PF3D7_1104600 (Radial spoke head protein, putative) in Plasmodium falciparum

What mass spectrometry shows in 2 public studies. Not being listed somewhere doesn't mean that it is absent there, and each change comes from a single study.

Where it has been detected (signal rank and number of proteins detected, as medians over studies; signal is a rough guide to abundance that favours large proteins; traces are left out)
  stage V gametocytes | #800 of 2300 (1 study)
  cultured cells | #2500 of 4100 (1 study)

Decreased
  GID2 knockout vs wild type [Plasmodium falciparum parasites in cultured human red blood cells, whole cell lysate]: 3.4-fold (n=5)
  GD1 knockout vs wild type, day 5 [Plasmodium falciparum gametocytes in cultured human red blood cells]: quantified only in WT day 5 (n=5)
  DPL deletion vs wild type, day 6 [Plasmodium falciparum IGP2 gametocytes in cultured human red blood cells]: 7.9-fold (n=4)
  DPL deletion vs wild type, day 9 [Plasmodium falciparum IGP2 gametocytes in cultured human red blood cells]: 9.2-fold (n=4)
  DPL deletion vs wild type, day 12 [Plasmodium falciparum IGP2 gametocytes in cultured human red blood cells]: 12-fold (n=4)